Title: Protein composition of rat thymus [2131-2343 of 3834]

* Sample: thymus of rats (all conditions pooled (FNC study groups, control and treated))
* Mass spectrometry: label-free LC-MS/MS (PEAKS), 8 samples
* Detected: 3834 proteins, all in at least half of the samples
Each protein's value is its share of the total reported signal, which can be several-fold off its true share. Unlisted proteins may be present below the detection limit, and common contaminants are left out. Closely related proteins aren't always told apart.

gene	accession	amount (ppm)
C1qc	P31722	32
Vbp1	M0R919	32
Sel1l	Q80Z70	32
Pgam2	P16290	32
Usp47	F1MAA1	32
Ssbp3	Q3B7C9	32
Nptn	P97546	32
Psmg1	D4AAH6	32
LOC100910540	G3V656	32
Dpp4	F1M7X5	32
Paf1	Q4V886	32
Cpt1a	P32198	32
C7	A0A0G2K7X7	32
Hmgcl	P97519	32
Sltm	A0A0G2K904	31
Mccc1	Q5I0C3	31
Elmo2	G3V982	31
Ppm1f	Q9WVR7	31
Fahd2a	B2RYW9	31
Gclm	P48508	31
Dtx3l	D3Z8X6	31
Sar1b	Q5HZY2	31
Tap2	Q63522	31
Nisch	Q4G017	31
Nomo1	D3ZSA9	31
Ykt6	Q5EGY4	31
Ddi2	A0A096MJP9	31
Pik3cd	D4A5Q1	31
Pecr	A0A0G2K6H4	31
Tfam	Q91ZW1	31
Aldh5a1	P51650	31
Cd2	P08921	31
Ndufv2	P19234	31
Ap3s1	G3V9Y9	31
Dcun1d1	A0A0G2K8D6	31
Srsf6	G3V6S8	31
Casp8	Q9JHX4	31
Clasp2	A0A0G2JZM8	31
Ube2a	A0A0G2K8F7	31
Cd207	D3ZBX0	31
Acss1	D3ZZN3	31
Cmtr1	Q6QI79	31
Ralgps2	A0A0G2JTI5	30
Cmas	Q5M963	30
Prcp	D4AA31	30
Crnkl1	P63155	30
Gmpr2	A0A0G2JX25	30
Ggact	Q4KM86	30
Atp6v1h	Q5XIL1	30
Apoa4	P02651	30
Nip7	Q9WV50	30
Q5U2Q3	Q5U2Q3	30
Ndufa11	Q80W89	30
Uqcrq	Q7TQ16	30
Tfg	Q4R1A4	30
Pccb	P07633	30
Xrcc1	Q9ESZ0	30
Fam115c	M0RBL7	30
Agps	F1M9Q8	30
Zc3hc1	B2RYM6	30
Elane	D4A488	30
Ktn1	D4A4Z9	30
Camk1d	F1LVR4	29
Nubp1	Q5I0L4	29
Lmo4	A0A0G2K919	29
Sipa1	E9PSX8	29
Ndufs4	Q5XIF3	29
Spcs1	D3ZFK5	29
Tubb2a	P85108	29
Mettl26	Q497C3	29
Dctn6	D4ADD8	29
Ints14	Q66H58	29
Smad4	O70437	29
Timm44	G3V640	29
Fahd1	Q6AYQ8	29
Smarcd1	D3ZBS9	29
Isoc1	Q6I7R3	29
Tcf12	P51514	29
Erlin2	B5DEH2	29
Nhlrc3	D4A2F6	29
Ubqln2	D4AA63	29
Clic2	Q5M883	29
Irf2bp1	D4AAZ8	29
Parp2	G3V749	29
Hbs1l	Q6AXM7	29
Septin9	Q9QZR6	29
Myadm	Q05BA4	29
Rabggta	Q08602	28
Mgst1	P08011	28
Preb	G3V6W2	28
Rala	P63322	28
Rnaseh2c	D4A434	28
Timm50	D3ZJX5	28
Tbl2	A0A096MJZ2	28
Spag9	E9PSJ4	28
Sart1	Q5XIW8	28
Ptk2b	P70600	28
Kmt2d	A0A0G2JVD6	28
Cpsf3	Q499P4	28
Srek1	G3V9I9	28
Atxn10	Q9ER24	28
Ccdc22	P86182	28
Gfm1	Q07803	28
Hdac4	Q99P99	28
Isg15	D4A3X3	28
Anapc7	D3ZIT4	28
Tubgcp2	B2RYP8	28
Mmut	D3ZKG1	27
Rfx1	D3ZQ82	27
Cd40	Q4QQW2	27
Fermt2	A0A0G2JWC7	27
Pdcd11	D3ZNI3	27
Ufd1	Q9ES53	27
Abitram	D4AE08	27
Tbce	Q5FVQ9	27
Mug1	Q03626	27
Gng12	G3V6P8	27
Gnl3	Q811S9	27
Cnot10	Q5XIA4	27
Emc1	D4A994	27
Lamtor3	Q5U204	27
Dsn1	Q4V7C0	27
Ppp4r3a	D4ABC4	27
Tmed5	Q6AXN3	27
Svil	D3ZEZ9	27
Gtpbp4	M0R623	27
Parp9	A1A5Q1	27
Gmppa	Q5XIC1	27
Rbm38	D3ZGE9	27
Ube2s	B5DFI8	27
Zfp638	D4A0U3	27
Crat	Q704S8	26
Gga1	Q5FVF3	26
Pelo	Q5XIP1	26
Tsfm	Q9QYU2	26
Paip1	A0A0G2JVP5	26
Ndufa13	F1LZC5	26
Rps27l	P24051	26
Ufc1	Q6BBI8	26
Alg2	G3V6U3	26
Stoml2	Q4FZT0	26
Fam111a	D4A8N0	26
Msra	Q923M1	26
Dclre1c	Q5XIX3	26
Strn3	P58405	26
Ppil3	Q812D3	26
hdac6	A0A1L5YJQ7	26
Atp6v1c1	Q5FVI6	26
Sh3gl1	O35964	26
Ddah2	Q6MG60	26
Cdipt	P70500	26
Apip	D3ZUI1	26
Cisd1	B0K020	26
Vps26c	B1H223	26
Eif2b1	Q64270	26
Cd200	P04218	26
Hccs	D3ZL85	26
Utp18	D3ZNH2	26
Strbp	D3ZDD7	26
A1i3	P14046	26
Ahcyl1	A0A140TAI8	26
Prss16	Q3MHS0	26
Ehd3	Q8R491	25
Itih2	D3ZFH5	25
Lage3	D3ZPW6	25
Calu	G3V6S3	25
Unc13d	G3V703	25
Kif11	F1MAB8	25
Wdr48	D3Z8C7	25
Pdcd10	Q6NX65	25
Zmpste24	D4A5K6	25
Fmr1	A0A0G2JZV8	25
Anapc2	B2RYJ1	25
Eif2s3y	C9WPN6	25
Senp7	D3ZF42	25
Hexa	Q641X3	25
Aacs	Q9JMI1	25
Agap2	Q8CGU4	25
Trappc8	F1M9W9	25
Phf10	Q4V7A6	25
Mzb1	Q561R0	25
F13a1	G3V811	25
Uba5	Q5M7A4	25
Stag1	A0A0G2K9G6	25
Phax	Q63068	25
Acox1	P07872	25
Snrpn	P63164	25
Luc7l	G3V9R0	25
Unc45a	Q32PZ3	25
Tnpo1	F1LQP9	25
Ndufa10	Q561S0	25
Exosc5	B2RZ47	25
Cd83	B2GV95	25
rCG_52671	M0R9B9	25
Selenbp1	Q8VIF7	25
Nhp2	B1WC56	24
Chchd3	D3ZUX5	24
Taf6	Q63801	24
Swi5	Q63ZV7	24
Mien1	D3ZSU7	24
Kifc1	Q5XI63	24
Fabp3	P07483	24
Gnaq	D4AE68	24
Slc16a1	P53987	24
Psmb5	G3V7Q6	24
Phf2	A0A0G2KAI2	24
Eif2d	Q5PPG7	24
Armc10	B1WBW4	24
Nup85	Q4QQS8	24
Engase	D4AE03	24
Psmg2	D3ZAQ4	24
Apaf1	Q9EPV5	24
Cenpv	D4A9A3	24